# Clostridioides difficile CD630_33100, D-isomer specific 2-hydroxyacid dehydrogenase

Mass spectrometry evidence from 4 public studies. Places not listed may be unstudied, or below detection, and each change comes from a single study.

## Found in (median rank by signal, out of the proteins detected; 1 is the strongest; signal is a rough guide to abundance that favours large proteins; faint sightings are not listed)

  cultured cells	rank 520 of 1600 (3 studies, 440 to 980)
  cultured cells (Clostridioides difficile with Agathobacter rectalis)	rank 750 of 1700 (1 study)

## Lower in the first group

  spores of Clostridioides difficile 630 vs vegetative cells of Clostridioides difficile 630 grown in culture | spores vs vegetative cells | 2.3-fold (n=3)